DG 32:0

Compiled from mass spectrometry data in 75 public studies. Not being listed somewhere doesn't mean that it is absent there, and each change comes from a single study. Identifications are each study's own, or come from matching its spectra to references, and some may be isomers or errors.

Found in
• blood plasma (Homo sapiens) [12 studies]
• liver (Mus musculus) [10 studies]
• blood serum (Homo sapiens) [5 studies]
• blood plasma (Mus musculus) [5 studies]
• feces (Homo sapiens) [4 studies]
• retina (Mus musculus) [3 studies]
• sciatic nerve (Mus musculus) [3 studies]
• head (Drosophila melanogaster) [2 studies]
• subcutaneous adipose tissue (Homo sapiens) [2 studies]
• Huh-7 Lok cells (Homo sapiens) [2 studies]
• kidney (Mus musculus) [2 studies]
• skeletal muscle (Mus musculus) [2 studies]
• lung airways (Mus musculus) [2 studies]
• feces (microbial community with Homo sapiens) [2 studies]
• eggs (Aedes albopictus) [1 study]
• visceral adipose tissue (Homo sapiens) [1 study]
• adipocytes (Homo sapiens) [1 study]
• Huh7 cells (Homo sapiens) [1 study]
• GSC 8-11 cells (Homo sapiens) [1 study]
• pancreatic cyst fluid (Homo sapiens) [1 study]
• skeletal muscle (Homo sapiens) [1 study]
• muscle (Homo sapiens) [1 study]
• liver (Homo sapiens) [1 study]
• urine (Homo sapiens) [1 study]
• prostate (Homo sapiens) [1 study]
• BE(2) cells (Homo sapiens) [1 study]
• CHLA-15 cells (Homo sapiens) [1 study]
• hepatocytes (Homo sapiens) [1 study]
• brain organoids (Homo sapiens) [1 study]
• HEK293T cells (Homo sapiens) [1 study]
• thyroid (Homo sapiens) [1 study]
• frontal cortex (Homo sapiens) [1 study]
• temporal cortex (Brodmann area 38) (Homo sapiens) [1 study]
• Hep3B cells (Homo sapiens) [1 study]
• glioblastoma stem cells (Homo sapiens) [1 study]
• dorsal root ganglion (Mus musculus) [1 study]
• macrophages (Mus musculus) [1 study]
• epididymal adipose tissue (Mus musculus) [1 study]
• cecum (Mus musculus) [1 study]
• cecum (Mus musculus with Bacteroides thetaiotaomicron) [1 study]
• blood serum (Mus musculus) [1 study]
• heart (Mus musculus) [1 study]
• cerebral cortex (Mus musculus) [1 study]
• feces (Mus musculus) [1 study]
• cerebrum (Mus musculus) [1 study]
• CD4+ T cells (Mus musculus) [1 study]
• portal vein plasma (Mus musculus) [1 study]
• cecal contents (Mus musculus) [1 study]
• blood plasma (Rattus norvegicus) [1 study]
• supraspinatus muscle (Rattus norvegicus) [1 study]
• distal colon (Rattus norvegicus) [1 study]
• colon (Rattus norvegicus) [1 study]
• intestinal neoplasm (Rattus norvegicus) [1 study]
• hippocampus (Rattus norvegicus) [1 study]
• gastrocnemius muscle (Rattus norvegicus) [1 study]
• heart (Rattus norvegicus) [1 study]
• kidney (Rattus norvegicus) [1 study]
• lung (Rattus norvegicus) [1 study]
• liver (Rattus norvegicus) [1 study]
• brown adipose tissue (Rattus norvegicus) [1 study]
• white adipose tissue (Rattus norvegicus) [1 study]

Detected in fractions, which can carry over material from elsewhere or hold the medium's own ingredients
• corpus luteum, lipid droplets (Bos taurus) [1 study]
• frontal cortex, extracellular vesicles (Homo sapiens) [1 study]
• cultured cells, culture medium (Veillonella parvula) [1 study]

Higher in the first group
• high-fat diet vs control diet, at 16 weeks [blood plasma of male C57BL/6 mice]: 1.9x (n=10)
• PTEN and TP53 knockout vs wild type, both 4 months old [human iPSC-derived brain organoids]: 3x (n=5)
• PTEN, TP53, CDKN2A and CDKN2B knockout vs wild type, both 4 months old [human iPSC-derived brain organoids]: 2.2x (n=5)
• lactate plus nitrate vs lactate alone [Veillonella parvula cells grown anaerobically in SK medium]: 1.5x (n=3)
• lactate plus nitrate vs nitrate alone [Veillonella parvula cells grown anaerobically in SK medium]: 2.4x (n=3)
• CMPD1 (25 µM, 14 days) persister cells vs untreated parent cells [human RKI1 patient-derived glioblastoma stem cells]: 1.8x (n=3)
• fatty acid-enriched medium vs untreated [cultured primary human hepatocytes]: 4.3x (n=4)
• high-fat diet for mother and offspring vs control diet for both [liver of adult male C57BL/6 mice]: 2.2x (n=4)
• db/db diabetic vs db/m control [sciatic nerve of mice]: 2.7x (n=10)

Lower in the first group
• Th17 conditions vs no added cytokines, wild type [in vitro differentiated CD4+ T cells from wild-type C57BL/6 mice]: 1.6x (n=3)
• oleic acid (24 h) vs basal medium, in wild-type PNPLA3 cells [human Hep3B cells expressing wild-type PNPLA3]: 3.1x (n=12)
• oleic acid (24 h) vs basal medium, in PNPLA3(I148M) cells [human Hep3B cells expressing PNPLA3(I148M)]: 3.7x (n=12)
• aged (112 weeks) vs young (8 weeks) [liver of male C57BL/6J mice]: 3.2x (n=5)
• myriocin vs no myriocin, both on trans-fatty-acid high-fat diet [liver of Ldlr-/- mice]: 2.6x (n=10)
• aged (112 weeks) vs young (8 weeks) [femoral muscle of male C57BL/6J mice]: 2.1x (n=5)
• 10 days after rotator cuff tear vs before tear [left supraspinatus muscle of rats]: 2.5x (n=5)